tRNA (guanine(10)-N(2))-methyltransferase TRMT11 (TRMT11) in Homo sapiens

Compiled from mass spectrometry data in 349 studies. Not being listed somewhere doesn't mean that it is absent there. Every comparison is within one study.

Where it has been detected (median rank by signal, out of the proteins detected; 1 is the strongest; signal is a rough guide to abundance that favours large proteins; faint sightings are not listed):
- CHLA-266 cells | rank 180 of 2700 (1 study)
- thoracic aorta | rank 610 of 6800 (1 study)
- HEK293 Flp-In cells | rank 1300 of 8400 (1 study)
- right atrial appendage | rank 950 of 3900 (1 study)
- colon | rank 1200 of 5600 (2 studies, 910 to 1600)
- breast | rank 1600 of 7300 (1 study)
- ovarian tumor | rank 1800 of 6400 (1 study)
- high-grade glioma | rank 1600 of 4600 (1 study)
- BxPC-3 cells | rank 1400 of 3400 (2 studies)
- SW1463 cells | rank 2400 of 8600 (1 study)
- PSN1 cells | rank 2600 of 8900 (1 study)
- naive T cells | rank 2000 of 5400 (1 study)
- right atrium | rank 2000 of 5300 (1 study)
- colorectal cancer organoids | rank 2200 of 6200 (3 studies, 1900 to 3700)
- OV81.2 cells | rank 2500 of 7200 (1 study)
- cancer cell lines | rank 2400 of 6600 (1 study)
- A673 cells | rank 2400 of 6300 (1 study)
- low-grade serous ovarian cancer cells | rank 1800 of 3400 (1 study)
- patient-derived tumoroids | rank 2600 of 6600 (1 study)
- HMy2.C1R cells | rank 2800 of 7700 (1 study)
- NLF cells | rank 1900 of 3600 (1 study)
- pancreatic cancer cells | rank 2700 of 7000 (2 studies, 1400 to 4100)
- KM12SM cells | rank 2600 of 6700 (1 study)
- SW620 cells | rank 2700 of 6800 (3 studies, 2600 to 3800)
- left atrium | rank 2400 of 5300 (1 study)
- kidney cortex | rank 2300 of 4600 (2 studies, 1800 to 2700)
- endometrium | rank 2100 of 4000 (1 study)
- brain | rank 2700 of 6300 (1 study)
- lung | rank 3400 of 9800 (2 studies, 2100 to 4600)
- RC-K8 cells | rank 3000 of 7800 (1 study)
- LS180 cells | rank 3600 of 11000 (1 study)
- AML cells | rank 2700 of 6200 (2 studies, 2600 to 2800)
- KM12L4a cells | rank 2600 of 5600 (1 study)
- RKO cells | rank 2800 of 6500 (6 studies, 1800 to 4600)
- umbilical vein endothelial cells | rank 1900 of 2900 (1 study)
- choroid plexus organoids | rank 2800 of 6300 (1 study)
- NCI-H660 cells | rank 3400 of 9500 (1 study)
- liver | rank 2700 of 6000 (6 studies, 1200 to 4600)
- HepAD38 cells | rank 2300 of 4400 (1 study)
- LUHMES cells | rank 2400 of 4700 (2 studies, 2300 to 2600)
- articular chondrocytes | rank 3000 of 7200 (1 study)
- GP2d cells | rank 2900 of 6200 (1 study)
- OV231 cells | rank 3100 of 7200 (1 study)
- SK-N-BE(2) cells | rank 3200 of 7600 (1 study)
- OE33 cells | rank 2300 of 3700 (1 study)
- prostate cancer organoids | rank 3200 of 7100 (1 study)
- occipital artery | rank 2500 of 4200 (1 study)
- MAST109 cells | rank 3600 of 8700 (1 study)
- PANC-1 cells | rank 3300 of 7200 (4 studies, 3100 to 3600)
- NT2-D1 cells | rank 2700 of 5000 (1 study)
- GAMG cells | rank 3200 of 6600 (1 study)
- HepG2 cells | rank 3300 of 7200 (15 studies, middle half 2900 to 3600)
- Mast97 cells | rank 3700 of 8700 (1 study)
- DLD-1 cells | rank 3800 of 8900 (3 studies, 2900 to 4200)
- iPSC-derived cardiomyocytes | rank 3700 of 8600 (2 studies, 2100 to 5300)
- SNU-C5 cells (Homo sapiens with Escherichia coli) | rank 3800 of 9100 (1 study)
- QBI-293 cells | rank 3300 of 7000 (1 study)
- Huh7 xenograft tumor (Homo sapiens with Mus musculus) | rank 2700 of 4400 (1 study)
- OVCAR-8 cells | rank 3100 of 6000 (1 study)
- SK-MEL-28 cells | rank 4300 of 11000 (1 study)
- MEG-01 cells | rank 3500 of 7400 (1 study)
- Caco-2 cells | rank 2800 of 4800 (2 studies, 1300 to 4400)
- LNCaP cells | rank 3300 of 6600 (3 studies, 3200 to 3900)
- liver metastasis | rank 3500 of 7000 (1 study)
- A431 cells | rank 3700 of 7900 (3 studies, 2300 to 5300)
- memory T cells | rank 3100 of 5500 (1 study)
- SNU-C5 cells | rank 3700 of 8000 (1 study)
- LS1034 cells | rank 3700 of 7900 (1 study)
- differentiated neural progenitor cells | rank 3200 of 5900 (1 study)
- induced pluripotent stem cells | rank 3700 of 7900 (7 studies, 2600 to 5000)
- NBL-S cells | rank 2600 of 3900 (1 study)
- T-REx-293 cells | rank 3600 of 7100 (2 studies, 3400 to 3800)
- HEK293T cells | rank 3600 of 7100 (21 studies, middle half 3000 to 3800)
- MDA-MB-231 cells | rank 3700 of 7700 (7 studies, 3200 to 6400)
- intestinal epithelial cell monolayers | rank 3200 of 5500 (1 study)
- Caco-2 cells (Homo sapiens with Severe acute respiratory syndrome coronavirus 2) | rank 2900 of 4500 (1 study)
- SKM-1 cells | rank 3300 of 6000 (1 study)
- HL-60 cells | rank 3200 of 5500 (2 studies, 2900 to 3500)
- HT-29 cells | rank 4100 of 9100 (3 studies, 4000 to 5000)
- cardiac organoids | rank 3500 of 6600 (1 study)
- DAOY cells | rank 3600 of 7000 (1 study)
- LS174T cells | rank 3400 of 6000 (1 study)
- cultured adipocytes | rank 3400 of 6000 (1 study)
- A549 cells (Homo sapiens with Simian adenovirus Y25 with Severe acute respiratory syndrome coronavirus 2) | rank 3500 of 6400 (1 study)
- pancreas | rank 3400 of 6200 (1 study)
- SW480 cells | rank 4000 of 8200 (4 studies, 3300 to 5300)
- Flp-In 293 cells | rank 3800 of 7700 (1 study)
- iPSC-derived neurons | rank 4000 of 8100 (3 studies, 2500 to 4900)
- cancer-associated fibroblasts | rank 3500 of 6400 (1 study)
- MCF10A cells | rank 3800 of 7300 (4 studies, 2900 to 4200)
- cerebral organoids | rank 3700 of 6800 (3 studies, 3000 to 4000)
- U-87 MG cells | rank 4000 of 7900 (2 studies, 3300 to 4600)
- KGN cells | rank 2900 of 4100 (1 study)
- A549 cells | rank 3800 of 7200 (12 studies, middle half 3300 to 4600)
- temporal artery | rank 2900 of 4200 (1 study)
- SCaBER cells | rank 3300 of 5400 (1 study)
- HEK293 cells | rank 3800 of 7200 (23 studies, middle half 3000 to 4500)
- colon organoids | rank 3900 of 7500 (1 study)
- Merkel cell carcinoma xenograft tumor (Homo sapiens with Mus musculus) | rank 4700 of 11000 (1 study)
- prefrontal cortex | rank 4200 of 8500 (1 study)
- A375R cells | rank 3400 of 5600 (1 study)
- fibroblasts (Homo sapiens with human cytomegalovirus) | rank 3700 of 6600 (1 study)
- A375 cells | rank 3800 of 7100 (6 studies, 3100 to 4800)
- embryoid bodies | rank 4400 of 9500 (1 study)
- KCNR cells | rank 4300 of 8700 (1 study)
- MDA-MB-468 cells | rank 3700 of 6700 (3 studies, 3700 to 5100)
- NB1 cells | rank 4200 of 8300 (2 studies, 3800 to 4500)
- MOLM-13 cells | rank 4000 of 7600 (2 studies, 3800 to 4100)
- HLE-B3 cells | rank 3100 of 4600 (1 study)
- Huh7 cells | rank 4300 of 9000 (4 studies, 3000 to 6200)
- KM12C cells | rank 3800 of 6800 (1 study)
- dermal fibroblasts | rank 4000 of 7500 (2 studies, 3100 to 4800)
- PLB-985 cells | rank 3500 of 5900 (1 study)
- Kasumi-1 cells | rank 3500 of 5900 (1 study)
- neural progenitor cells | rank 4000 of 7500 (2 studies, 3300 to 4600)
- MIA PaCa-2 cells | rank 3700 of 6500 (6 studies, 1100 to 4200)
- HEK293T cells (Homo sapiens with Severe acute respiratory syndrome coronavirus 2) | rank 3400 of 5200 (1 study)
- U937 cells | rank 3900 of 6800 (2 studies, 3700 to 4000)
- NB4 cells | rank 3600 of 6000 (1 study)
- PL-21 cells | rank 3500 of 5700 (1 study)
- ML-2 cells | rank 3600 of 5800 (1 study)
- HCT116 cells | rank 4200 of 8200 (4 studies, 820 to 4400)
- ME-1 cells | rank 3600 of 5800 (1 study)
- PC-3 cells | rank 4100 of 7600 (3 studies, 3800 to 4300)
- left ventricle | rank 3700 of 6100 (2 studies, 2400 to 4900)
- MM6 cells | rank 3600 of 5900 (1 study)
- 22Rv1 cells | rank 3900 of 6700 (3 studies, 3000 to 4200)
- intestinal organoid monolayers (Homo sapiens with microbial community) | rank 3800 of 6300 (1 study)
- HEL92.1.7 cells | rank 3600 of 5800 (1 study)
- GSC456 glioblastoma stem cells | rank 4000 of 7000 (1 study)
- prostate cancer cells | rank 4700 of 9600 (1 study)
- SH-SY5Y cells | rank 4400 of 8600 (8 studies, middle half 4100 to 5000)
- THP-1 macrophages | rank 3600 of 5500 (2 studies, 3300 to 3800)
- H1299 cells | rank 4200 of 7500 (2 studies, 3000 to 5300)
- PEO1 cells | rank 3800 of 6300 (1 study)
- BE(2)-C cells | rank 4200 of 7400 (1 study)
- KG-1 cells | rank 3800 of 6000 (1 study)
- MM.1S cells | rank 4100 of 7000 (3 studies, 3100 to 5500)
- Ewing sarcoma cells | rank 4200 of 7300 (1 study)
- WM239A cells | rank 4100 of 7200 (1 study)
- LPS141 cells | rank 4400 of 8200 (1 study)
- valve interstitial cells | rank 4300 of 7600 (1 study)
- HUVEC-CS cells | rank 3800 of 5900 (1 study)
- iPSC-derived endothelial cells | rank 4000 of 6700 (1 study)
- HaCaT cells | rank 4500 of 8400 (3 studies, 4400 to 5100)
- THP-1 cells | rank 3900 of 6100 (7 studies, 3200 to 4300)
- KG-1a cells | rank 3800 of 6000 (1 study)
- KM12 cells | rank 3700 of 5500 (2 studies, 2700 to 4600)
- LGG275 astrocytoma cells | rank 3600 of 5300 (1 study)
- OVCAR-3 cells | rank 4700 of 8700 (2 studies, 4100 to 5200)
- lymphoma cell lines | rank 4800 of 9100 (1 study)
- VCaP cells | rank 4200 of 7100 (1 study)
- HAP1 cells | rank 4300 of 7100 (8 studies, middle half 3800 to 4600)
- transplanted colon organoids | rank 4100 of 6700 (1 study)
- OCI-AML2 cells | rank 4000 of 6100 (1 study)
- colorectal tumor | rank 4000 of 6100 (3 studies, 2600 to 5500)
- LM2 cells | rank 4300 of 7100 (1 study)
- kidney tubulointerstitium | rank 4200 of 6800 (1 study)
- Flp-In T-REx 293 cells | rank 4700 of 8300 (1 study)
- germinal vesicle oocytes | rank 4000 of 6000 (1 study)
- EGI-1 cells | rank 3900 of 5800 (1 study)
- EOL-1 cells | rank 3900 of 5900 (1 study)
- NCI-H1568 cells | rank 4300 of 7200 (1 study)
- T24 cells | rank 4500 of 7700 (2 studies, 4000 to 5100)
- U1 cells (Homo sapiens with Human immunodeficiency virus 1) | rank 4100 of 6400 (1 study)
- skin tumor | rank 4200 of 6500 (1 study)
- SUM159PT cells | rank 4100 of 6400 (3 studies, 3000 to 4500)
- A2780 cells | rank 4500 of 7600 (2 studies, 4200 to 4900)
- NCI-H292 cells | rank 4000 of 6000 (1 study)
- colon cancer cells | rank 4100 of 6100 (1 study)
- cultured breast cell line | rank 4300 of 6900 (1 study)
- medulloblastoma | rank 4400 of 7200 (1 study)
- induced neurons | rank 4600 of 7600 (3 studies, 3200 to 6500)
- glioblastoma cells | rank 4500 of 7200 (3 studies, 3700 to 6200)
- cultured cancer cells | rank 4800 of 8300 (1 study)
- Ramos cells | rank 4400 of 6800 (1 study)
- CD4+ T cells | rank 4700 of 7700 (2 studies, 4500 to 4800)
- embryonic stem cells | rank 5100 of 9300 (2 studies, 4400 to 5800)
- colon goblet cells | rank 4400 of 6800 (1 study)
- SK-MEL-147 cells | rank 4700 of 8000 (1 study)
- BT-549 cells | rank 4600 of 7500 (1 study)
- pancreatic tumor | rank 4800 of 8200 (2 studies, 4700 to 4900)
- OECM-1 cells | rank 4400 of 6700 (1 study)
- UT-7 cells | rank 4100 of 5900 (1 study)
- MelJuSo cells | rank 4400 of 6700 (1 study)
- HPAC cells | rank 4200 of 6100 (1 study)
- MV4-11 cells | rank 4900 of 8400 (2 studies, 4000 to 5900)
- iPSC-derived astrocytes | rank 4400 of 6800 (3 studies, 3700 to 4700)
- organotypic epidermis | rank 4400 of 6700 (1 study)
- HaCaT cells (Homo sapiens with Human alphaherpesvirus 1) | rank 4400 of 6600 (1 study)
- K562 cells | rank 4600 of 7100 (11 studies, middle half 3400 to 4700)
- A549-ACE2 cells (Homo sapiens with Severe acute respiratory syndrome coronavirus 2) | rank 4400 of 6300 (1 study)
- mesenchymal stem cells | rank 4600 of 6800 (1 study)
- pancreatic neuroendocrine neoplasm | rank 4600 of 7000 (1 study)
- SaOS-2 cells | rank 4600 of 7000 (1 study)
- MCF-7 cells | rank 4800 of 7600 (8 studies, middle half 4200 to 5200)
- 1321N1 cells | rank 5800 of 11000 (1 study)
- iPSC-derived neuronal cells | rank 4900 of 7600 (1 study)
- U2OS cells | rank 4700 of 7200 (4 studies, 3700 to 6800)
- BLM cells | rank 4900 of 7700 (1 study)
- trophectoderm-like cells | rank 5200 of 8600 (1 study)
- hTERT RPE-1 cells | rank 5000 of 7800 (2 studies, 4100 to 5800)
- iPSC-derived macrophages | rank 5400 of 9100 (1 study)
- Ishikawa cells | rank 4700 of 6800 (1 study)
- COR-L24 cells | rank 5200 of 8500 (1 study)
- foreskin fibroblasts | rank 5400 of 9000 (1 study)
- pancreatic islets | rank 4700 of 6900 (1 study)
- fibroblasts | rank 4900 of 7300 (3 studies, 4400 to 5100)
- NCI-H1975 cells | rank 5100 of 7900 (1 study)
- hESC-derived organoids | rank 4800 of 7200 (1 study)
- SK-MEL-2 cells | rank 5100 of 8000 (1 study)
- skin organoid epidermis | rank 4800 of 7100 (1 study)
- fibroblasts (Homo sapiens with Human betaherpesvirus 5) | rank 4800 of 6900 (1 study)
- H441 cells | rank 5100 of 7700 (2 studies, 4900 to 5200)
- SU.86.86 cells | rank 5100 of 7900 (1 study)
- SEM cells | rank 5300 of 8100 (1 study)
- fibroblasts (Homo sapiens with Murine respirovirus) | rank 5000 of 7300 (1 study)
- D283 Med cells | rank 5800 of 9600 (1 study)
- Jurkat cells | rank 5200 of 7500 (6 studies, 3600 to 5700)
- KYSE-270 cells | rank 5500 of 8300 (1 study)
- iPSC-derived dopaminergic neurons | rank 5600 of 8800 (1 study)
- NCI-H2030 cells | rank 5400 of 7900 (1 study)
- mobilized peripheral blood CD34+ cells | rank 5500 of 8300 (1 study)
- HMC3 cells | rank 5500 of 8200 (1 study)
- lentoid bodies | rank 5800 of 8700 (1 study)
- head and neck squamous cell carcinoma tumor | rank 6000 of 9200 (1 study)

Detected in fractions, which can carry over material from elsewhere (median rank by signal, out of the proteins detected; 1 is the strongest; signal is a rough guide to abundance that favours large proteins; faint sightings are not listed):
- engineered vascular tissue, ECM-enriched extract (guanidine) | rank 2000 of 7800 (1 study)
- engineered vascular tissue, soluble extract | rank 2400 of 8100 (1 study)

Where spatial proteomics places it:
- mitochondrion (UniProt gives cytoplasm) | HEK293 cells, SGBS adipocytes
- mitochondrial matrix (UniProt gives cytoplasm) | HEK293 cells
- cytosol, including cytoskeleton | HCC827 cells
- cytosol | SGBS preadipocytes

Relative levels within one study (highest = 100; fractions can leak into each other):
- HCC38 cells 100, SUM149PT cells 95, T47D cells 75, CAL-51 cells 73, down to HCC1419 cells 48
- RKO cells 100, HT-29 cells 69, induced pluripotent stem cells 44
- HL-60 cells 100, SKM-1 cells 77, ML-2 cells 64, MM6 cells 61, down to U-937 cells 31
- HepG2 cells 100, Hep3B cells 98, PLC/PRF/5 cells 84, HuH-6 cells 78, down to HLE cells 31
- A431 cells 100, LPS141 cells 66, K562 cells 65, SK-MEL-147 cells 51, down to MCF7 cells 34
- PANC-1 cells 100, MIA PaCa-2 cells 60, HPAC cells 48, Panc 10.05 cells 41, down to SW1990 cells 15
- HepG2 cells 100, Hep3B cells 98, PLC/PRF/5 cells 84, Huh-6 cells 78, down to HLE cells 31
- fractions of neural stem cells: cytosol 100, whole 90, nucleus 34
- fractions of HEK293T cells: whole 100, microsomes 53, REEP5-positive ER membrane vesicles 22

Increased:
- TNFa-mix vs untreated — human Caco-2 cells — quantified only in TNFa-mix (n=6)
- embryoid body differentiation vs undifferentiated stem cells — embryoid bodies differentiated from human H9 embryonic stem cells vs human H9 embryonic stem cells — 1.3-fold (n=3)
- doxycycline-induced EWSR1-FLI1 knockdown vs untreated — human EW-7 Ewing sarcoma cells with doxycycline-inducible EWSR1-FLI1 shRNA — 1.8-fold (n=3)
- dengue virus 2 infection vs mock, in empty-vector control cells — human Huh7.5 hepatoma cells transduced with lentivirus — 1.9-fold (n=5)
- chronic BRAF-inhibitor resistant vs parental, both DMSO-treated — human K029A melanoma cells — 2.4-fold (n=3)
- day 59 duct-like organoids vs day 13 pancreatic progenitors — pancreatic cells differentiated in vitro from human embryonic stem cell line HUES8 — 1.4-fold (n=3)
- 5 uM brequinar (7 days) vs DMSO — human PaTu-8902 pancreatic cancer cells — 1.3-fold (n=3)
- day 8 vs day 0 of neuronal induction, 2D culture — human ReNcell neural stem cells differentiated into neurons — 1.3-fold (n=2)
- day 18 vs day 0 of neuronal induction, 2D culture — human ReNcell neural stem cells differentiated into neurons — 1.6-fold (n=2)
- SW620 vs SW480 cells — human SW620 colorectal adenocarcinoma cells vs human SW480 colorectal adenocarcinoma cells — 1.6-fold (n=3)
- c-Myc transformation vs hTERT/SV40 immortalized cells — human TIG-3 diploid fibroblasts and derived cell lines — 2.1-fold (n=4)
- temozolomide for 10 days vs untreated — human U251 glioblastoma cells under continuous temozolomide treatment — 1.5-fold (n=5)

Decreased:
- indisulam (24 h) vs DMSO — human HCT116 cells — 1.5-fold (n=6)
- ATP5F1B knockout vs wild type — human HEK293 cells — 1.5-fold (n=3)
- chronic heat stress 39 °C for 4 days vs 37 °C, Hsp90α knockout — human HEK293T cells — 1.7-fold (n=3)
- TSPAN2 overexpression vs CD63 overexpression — extracellular vesicles from human HEK-293T cells — 1.7-fold (n=3)
- day 28 of neuronal differentiation vs undifferentiated iPSCs — human KOLF2.1J iPSCs differentiated into neurons in culture — 1.7-fold (n=5)
- day 4 of differentiation vs day 0 iPSCs — human Ff-I01 iPSCs differentiated into hepatocyte-like cells in 2D culture — 1.7-fold (n=2)
- day 7 of differentiation vs day 0 iPSCs — human Ff-I01 iPSCs differentiated into hepatocyte-like cells in 2D culture — 2.6-fold (n=3)
- day 9 of differentiation vs day 0 iPSCs — human Ff-I01 iPSCs differentiated into hepatocyte-like cells in 2D culture — 2.6-fold (n=3)
- day 11 of differentiation vs day 0 iPSCs — human Ff-I01 iPSCs differentiated into hepatocyte-like cells in 2D culture — 2.1-fold (n=3); this study has 3 more such comparisons
- 10 nM R1881 vs ethanol vehicle — human LNCaP cells grown in charcoal-stripped serum medium — 1.5-fold (n=3)
- day 15 of differentiation vs day 0, wild type — human LUHMES cells differentiated towards neurons in culture — 2.1-fold (n=3)
- TGF-β1 (10 days) vs untreated — human MCF10A cells — 1.7-fold (n=2)
- palbociclib (7 days) vs DMSO — serum-free culture medium of human MDA-MB-231 breast cancer cells — 1.7-fold (n=3)
- PC3 prostate cancer cells vs benign RWPE-1 cells, both in MEM — human PC3 prostate cancer cells vs human RWPE-1 benign prostate epithelial cells — 1.5-fold (n=3)
- palbociclib alone (enlarged) vs palbociclib plus Torin1 for 6 days — human RPE1 cells arrested in G1 with palbociclib — 1.4-fold (n=3)
- retinoic acid (7 days) vs vehicle — human SH-SY5Y neuroblastoma cells — quantified only in vehicle 7 d (n=3)
- differentiated vs undifferentiated, wild type — human SH-SY5Y neuroblastoma cells — 2-fold (n=3)
- MZ1-resistant vs parental — human SUM159 breast cancer cells — 3.2-fold (n=4)
- PMA-differentiated M0 macrophages vs undifferentiated THP-1 monocytes — PMA-differentiated human THP-1 macrophages vs human THP-1 cells — 1.7-fold (n=3)

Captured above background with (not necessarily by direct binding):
- MTS-APEX2 labelling pull-down vs negative control — streptavidin pull-downs of biotin-labelled proteins from human HEK293 cells expressing mitochondrial matrix-targeted APEX2 — quantified only in MTS-APEX2 (n=3)
- FLAG-TTC30B pull-down vs untagged Cas9 control pull-down — anti-FLAG pull-downs from human HEK293T cells — 3.4-fold (n=6)
- FLAG-TTC30B pull-down vs untagged control — anti-FLAG pull-downs from human HEK293T cells, serum starved for 16 h — 3.4-fold (n=6)
- TRMT112-BirA* pull-down vs BirA* alone — BioID streptavidin pull-downs from human HEK293T cells — 19-fold (n=5)
- TRMT112-BirA* pull-down vs eGFP-BirA* — BioID streptavidin pull-downs from human HEK293T cells — 4.5-fold (n=5)
- FLAG-USP19 pull-down vs FLAG-MXRA8 pull-down — anti-FLAG pull-downs from human HEK293T cells — 6.6-fold (n=4)
- NUDT5-3xFlag pull-down vs untagged control pull-down — anti-FLAG pull-downs from human HEK293T cells — 2.2-fold (n=3, technical repeats)
- NUDT5 Y74F-3xFlag pull-down vs untagged control pull-down — anti-FLAG pull-downs from human HEK293T cells — 2.3-fold (n=3, technical repeats)
- probe 5b (2 µM, 1 h) vs DMSO — probe-labelled proteins enriched by NeutrAvidin pull-down from human Jurkat cells — 3.2-fold (n=3)
- TLR7 probe vs IgG control — streptavidin pull-downs of cell-surface proximity-labelled human MEL562 melanoma cells — quantified only in TLR7 probe (n=3)

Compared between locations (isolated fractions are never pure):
- microsomes vs cell lysate — human HEK293T cells expressing cleavable epitope-tagged REEP5 — 1.9-fold lower (n=3)
- HepG2 cells vs PH5CH hepatocytes — Homo sapiens — 2-fold higher (n=3)
- HUVECs vs iPSCs — Homo sapiens — 3.3-fold lower (n=3)
- nucleus vs whole cell input — human neural stem cells — 2.6-fold lower (n=4)
- nucleus vs cytosol — human neural stem cells — 2.9-fold lower (n=4)
- RKO cells vs iPSCs — Homo sapiens — 2.3-fold higher (n=3)

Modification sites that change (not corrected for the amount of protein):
- K332 acetylation (Q7Z4G4): KANSL2 knockout vs wild type — human JJN3 multiple myeloma cells — 1.4-fold lower (n=4)